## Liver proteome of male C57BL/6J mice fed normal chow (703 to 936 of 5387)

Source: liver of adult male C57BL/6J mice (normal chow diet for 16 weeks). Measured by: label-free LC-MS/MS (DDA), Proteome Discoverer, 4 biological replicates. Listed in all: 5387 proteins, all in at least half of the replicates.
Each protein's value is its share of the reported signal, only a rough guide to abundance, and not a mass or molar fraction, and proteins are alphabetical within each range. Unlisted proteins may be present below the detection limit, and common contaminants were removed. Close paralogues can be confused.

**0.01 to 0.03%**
Abcc2 [Q8VI47]; Acad8 [A0A0R4J0P1]; Acad9 [Q8JZN5]; Acadsb [Q9DBL1]; Acbd5 [Q5CZX6]; Acss2 [A2AQN4]; Actb [B2RRX1]; Actn1 [Q7TPR4]; Acy1 [A0A0R4J050]; Acy3 [Q91XE4]; Agl [F8VPN4]; Ahsa1 [Q3TL79]; Ak4 [Q9WUR9]; Anpep [P97449]; Anxa4 [P97429]; Ap2a2 [Q69ZW4]; Apeh [Q8R146].
Apoo [Q9DCZ4]; Arfgap2 [Q99K28]; As3mt [Q91WU5]; Asgr1 [P34927]; Asph [Q8BSY0]; Atl3 [Q91YH5]; Bbox1 [Q924Y0]; Bckdhb [Q6P3A8]; Bcl2l13 [P59017]; Bpnt1 [A0A1B0GRV0]; C4b [B2RWX2]; Calu [Q3TL33]; Caprin1 [Q60865]; Capzb [Q923G3]; Cars1 [Q9ER72]; Cast [P51125]; Cdc42 [Q3UL78].
Ces1c [P23953]; Ces1e [Q64176]; Cgn [A0A5F8MPT6]; Clic4 [Q9QYB1]; Clpx [Q9JHS4]; Clta [Q6PFA2]; Cltb [Q3TJ95]; Clybl [Q8R4N0]; Cndp2 [Q9D1A2]; Coq8a [Q60936]; Coq9 [Q8K1Z0]; Coro1b [Q9WUM3]; Cp [G3X8Q5]; Cpq [Q9WVJ3]; Cse1l [Q9ERK4]; Ctnna1 [Q3TGQ3]; Ctsb [P10605].
Cyp4f15 [Q99N18]; Cyp4v2 [Q9DBW0]; Dcxr [Q91X52]; Ddrgk1 [Q80WW9]; Ddx1 [Q91VR5]; Ddx5 [Q3V0Z8]; Dhtkd1 [A2ATU0]; Dnaja1 [P63037]; Dnaja2 [Q9QYJ0]; Dnm1l [Q8K1M6]; Echdc1 [Q9D9V3]; Eci2 [Q9WUR2]; Eea1 [Q8BL66]; Ehd3 [Q9QXY6]; Eif2s2 [Q99L45]; Eif3c [Q8R1B4]; Eif3f [Q3U8X1].
Eif3g [Q3THA0]; Eif3j1 [Q3UGC7]; Eif3l [Q8QZY1]; Eif5 [Q3TQR3]; Eif5b [Q05D44]; Erap1 [Q9EQH2]; Ethe1 [Q9DCM0]; Faah [O08914]; Fabp5 [Q497I3]; Farsb [Q9WUA2]; Fdxr [Q3UZ58]; Fggy [A2AJL3]; Flna [Q8BTM8]; Gamt [O35969]; Gars1 [Q9CZD3]; Gck [P52792]; Gclm [Q3T9P2].
Gdi1 [P50396]; Ggcx [Q3TME3]; Gm9392 [C5H0E8]; Gmps [B2RRH9]; Gne [Q3UW64]; Golgb1 [B2RWW2]; Gphn [A0JNY3]; Gpt2 [Q8BGT5]; Gsta1 [P13745]; Gsta4 [P24472]; Gstm2 [P15626]; Gstt1 [Q64471]; Gstt2 [Q61133]; Gstt3 [Q99L20]; Hao1 [Q3UEE8]; Hars1 [Q3U890]; HC [A0A0F7QZE4].
Hdhd3 [Q9CYW4]; Hmgn5 [Q9JL35]; Hnrnpa3 [Q0VG47]; Hnrnpm [Q9D0E1]; Hp [Q61646]; Hsd3b5 [Q61694]; Hsph1 [Q61699]; Iah1 [Q9DB29]; Iars1 [Q8BU30]; Iars2 [Q8BIJ6]; Ide [Q8CGB9]; Irgm1 [U5NJN6]; Isoc2a [P85094]; Iyd [Q9DCX8]; Jup [Q02257]; Kars1 [Q3TIV6]; Khsrp [Q3U0V1].
Kif5b [Q61768]; Kng1 [A0A0R4J038]; Kpnb1 [P70168]; Kyat1 [Q8BTY1]; Lamp2 [Q8C5K0]; Lars1 [Q8BMJ2]; Lgals9 [G3X9T7]; Lonp2 [Q9DBN5]; Lypla1 [P97823]; Manf [Q9CXI5]; Mavs [Q8VCF0]; Mbl2 [Q3UEK1]; Mecr [Q9DCS3]; Mia2 [A0A1W2P711]; Mlec [Q6ZQI3]; Mogs [Q3U026]; Mpc2 [Q9D023].
Mtch2 [Q3UA17]; Mtdh [Q80WJ7]; Mtx1 [A0A6I8MWZ8]; Mup14 [B8JI96]; Myl6 [A0A1W2P7Q9]; Naca [P70670]; Nampt [Q99KQ4]; Naprt [Q8CC86]; Nat8f2 [Q8CHQ9]; Ndufa12 [Q7TMF3]; Ndufa13 [Q9ERS2]; Ndufa5 [Q9CPP6]; Ndufb5 [Q8BU20]; Ndufb7 [Q9CR61]; Ndufv1 [Q91YT0]; Nipsnap3b [Q9CQE1]; Nnt [Q61941].
Nomo1 [Q6GQT9]; Nsdhl [Q3US15]; Nudc [O35685]; Nudt12 [Q9DCN1]; Ola1 [Q3TJF2]; Paics [Q9DCL9]; Pcbp1 [P60335]; Pkm [P52480]; Plec [Q6S393]; Plin3 [Q9DBG5]; Pnpo [Q91XF0]; Pon3 [Q62087]; Ppp2ca [P63330]; Prodh2 [Q8VCZ9]; Prps1l3 [G3UXL2]; Psma6 [Q9QUM9]; Psmb1 [Q6RI64].
Psmb2 [Q9R1P3]; Psmb4 [P99026]; Psmb5 [O55234]; Psmb6 [Q60692]; Psmd5 [Q8BJY1]; Psmd7 [P26516]; PSME2b [Q5SVP3]; Pter [Q60866]; Ptges2 [Q8BWM0]; Q3THJ6 (Ribosomal protein L10e/L16 domain-containing protein); Rab10 [Q4FJL0]; Rab11b [A0A068BFR3]; Rab2a [P53994]; Rars1 [Q9D0I9]; Retsat [Q64FW2]; Rpl11 [Q9CXW4]; Rpl27a [P14115].
Rpl36 [P47964]; Rtcb [Q99LF4]; Sacm1l [A0A5F8MPK9]; Scarb2 [O35114]; Scly [A0A0R4J069]; Scpep1 [Q920A5]; Sec13 [Q9D1M0]; Sec22b [O08547]; Sec63 [Q8VHE0]; Set [Q3T9S3]; Sfpq [A0A991ENV6]; Shpk [Q9D5J6]; Slc25a1 [Q8JZU2]; Slc25a11 [Q5SX53]; Slc25a20 [Q7TPW6]; Snx2 [Q9CWK8]; Snx5 [Q3TJN6].
Sod1 [P08228]; Sqor [Q9R112]; Srp54 [P14576]; Srp68 [Q8BMA6]; Srp72 [F8VQC1]; Ssr4 [Q9D8L3]; Stoml2 [Q99JB2]; Tagln2 [Q9WVA4]; Tdo2 [Q8VCW3]; Tmed10 [Q9D1D4]; Tmed2 [Q9R0Q3]; Tmt1a [Q1XG79]; Tpm4 [Q6IRU2]; Tpmt [A0A0R4J018]; Ttc39c [A0A3Q4EGC9]; Txnl1 [A0A498WGD8]; Ube2l3 [Q3TIH9].
Ubqln1 [Q8R317]; Upb1 [Q8VC97]; Upf1 [Q9EPU0]; Uqcr10 [Q5NCJ9]; Uqcrq [Q9CQ69]; Usp14 [Q9JMA1]; Vapa [Q9WV55]; Vapb [Q8BH80]; Vdac2 [Q60930]; Vps35 [Q3TRJ1]; Wdr1 [O88342]; Wdr91 [Q7TMQ7]; Ybx1 [P62960].